CCNE1 G1/S-specific cyclin-E1, Homo sapiens

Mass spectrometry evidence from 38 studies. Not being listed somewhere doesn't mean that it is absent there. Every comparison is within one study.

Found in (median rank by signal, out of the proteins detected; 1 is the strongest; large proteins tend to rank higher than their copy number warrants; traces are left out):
ovarian carcinoma; no. 2300 of 4400 (1 study)
luminal progenitor cells; no. 2900 of 5800 (1 study)
breast; no. 3600 of 5900 (1 study)
placenta barrier model; no. 4000 of 7000 (1 study)
HEK293 Flp-In cells; no. 4800 of 8400 (1 study)
SNU-C5 cells (Homo sapiens with Escherichia coli); no. 5200 of 9100 (1 study)
SNU-C5 cells; no. 4900 of 8000 (1 study)
A549 cells; no. 5100 of 8600 (2 studies, 4800 to 5400)
HEK293 cells; no. 5500 of 8700 (1 study)
LNCaP cells; no. 5900 of 8800 (1 study)
Merkel cell carcinoma xenograft tumor (Homo sapiens with Mus musculus); no. 6800 of 11000 (1 study)

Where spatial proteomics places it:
nucleus; U2OS cells, NCI-H1568 cells, NCI-H1975 cells, NCI-H2009 cells
nucleus/chromatin; U2OS cells

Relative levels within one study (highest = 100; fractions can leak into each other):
HCC1569 cells 100, HCC1187 cells 42, BT-549 cells 37, HCC1954 cells 33, down to HCC70 cells 20
SUM149PT cells 100, MDA-MB-157 cells 91, HCC1143 cells 45, HCC38 cells 42, down to HCC1419 cells 26
COG-LL-394h cells 100, PEER cells 83, P12-ICHIKAWA cells 67, MOLT-14 cells 63, down to RPMI-8402 cells 12

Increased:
human A549 lung adenocarcinoma cells | bleomycin (60 ug/mL, 72 h) vs DMSO control | 2.2x (n=5)
adrenal gland tissue from children | adrenocortical tumour vs normal adrenal tissue | 2.5x (n=32)
cultured human cells | covalent PIN1 inhibitor CL41 vs DMSO | 2.1x (n=2)
cultured human cells | covalent PIN1 inhibitor CL71 vs DMSO | 2.3x (n=2)
cultured human cells | covalent PIN1 inhibitor CL74 vs DMSO | 1.5x (n=2)
patient-derived GNS166 glioma stem cells cultured as adherent neural stem cell cultures | 5 µM FRB44 vs untreated | 2.9x (n=4)
patient-derived GNS166 glioma stem cells cultured as adherent neural stem cell cultures | 5 µM FRB56 vs untreated | 2.5x (n=4)
human HCT116 cells | indisulam (24 h) vs DMSO | 1.7x (n=6)
human HEK293T cells | MLN4924 (2 µM, 24 h) vs DMSO | 5.8x (n=3)
human HepG2 hepatoma cells | acetaminophen plus interleukin-6 vs interleukin-6 alone | 1.8x (n=3)
human HT29 colorectal cancer cells | PHD2 and GSTP1 double knockout vs control | 2.1x (n=3)
proliferative early-passage human IMR90 lung fibroblasts | Inflachromene (5 days) vs untreated | quantified only in Inflachromene (n=3)
H9 human embryonic stem cells differentiating into induced neurons by NGN2 induction | day 1 vs day 0 of neuronal differentiation | 1.3x (n=2)
H9 human embryonic stem cells differentiating into induced neurons by NGN2 induction | day 4 vs day 0 of neuronal differentiation | 1.4x (n=2)
human induced pluripotent stem cells differentiated into keratinocytes in culture | day 17 of differentiation vs day 0 | 1.8x (n=5)
human Ff-I01 iPSCs differentiated into hepatocyte-like cells in 2D culture | day 9 of differentiation vs day 0 iPSCs | 2.4x (n=3)
human Ff-I01 iPSCs differentiated into hepatocyte-like cells in 2D culture | day 11 of differentiation vs day 0 iPSCs | 3.1x (n=3)
human Ff-I01 iPSCs differentiated into hepatocyte-like cells in 2D culture | day 13 of differentiation vs day 0 iPSCs | 3x (n=3)
early-stage non-small cell lung cancer tumours | squamous cell carcinoma vs adenocarcinoma | 1.4x (n=32)
early-stage non-small cell lung cancer tumours | large cell neuroendocrine carcinoma vs adenocarcinoma | 1.6x (n=10)
human PaTu-8902 pancreatic cancer cells | 500 nM brequinar (24 h) vs DMSO | 1.4x (n=3)
human PaTu-8902 pancreatic cancer cells | 5 uM brequinar (24 h) vs DMSO | 2.3x (n=3)
human PaTu-8988T pancreatic cancer cells | 5 uM brequinar (24 h) vs DMSO | 2.6x (n=3)
chromatin fraction of human U2OS ARH3 knockout cells | olaparib vs DMSO, both ARH3 knockout with 90 min H2O2 | 3x (n=4)

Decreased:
cultured human cells (FamC set) | Torin plus ATR inhibitor vs Torin alone | 1.5x (n=4)
cultured human cells (FamB set) | Torin plus ATR inhibitor vs Torin alone | 2.1x (n=4)
human HEK293 cells | COX6B1 knockout vs wild type | quantified only in Wild type (n=3)
human HEK293 cells | ATP5F1B knockout vs wild type | 3.8x (n=3)
human HEK293 wild-type cells | hypoxia (1% O2, 1 week) vs normoxia (21% O2) | quantified only in Normoxia (n=3)
human HEK cells with inducible His-tagged SPG7 | doxycycline-induced SPG7 E409Q vs uninduced (DMSO) | 1.8x (n=5)
human HEK293T cells | chronic heat stress 39 °C for 1 day vs 37 °C, Hsp90α knockout | 2.3x (n=3)
human HMC3 microglial cells | narciclasine (24 h) vs DMSO | quantified only in DMSO control (n=3)
proliferative early-passage human IMR90 lung fibroblasts | DMAG-17 (3 days) vs untreated | quantified only in untreated (n=3)
human LNCaP cells | compound T (48 h) vs DMSO | 1.6x (n=3)
human NCI-H660 cells | compound T (48 h) vs DMSO | 1.7x (n=3)

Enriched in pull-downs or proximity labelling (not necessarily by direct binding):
biotinylated DNA pull-downs from nuclear extracts of human glioblastoma stem cells | IQGAP3 promoter region 2 DNA pull-down vs control pull-down | quantified only in promoter region 2 (n=2)
APEX proximity-labelling streptavidin pull-downs from human HEK293 cells expressing mu-opioid receptor | EYA4-APEX vs cytosolic APEX | 21x (n=3)

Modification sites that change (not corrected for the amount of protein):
S103 phosphorylation (P24864): human DLD-1 cells | 10% serum (10 min) vs untreated | 1.9x lower (n=4)
S391 phosphorylation (P24864): human DLD-1 cells | 10% serum (10 min) vs untreated | 11x higher (n=4)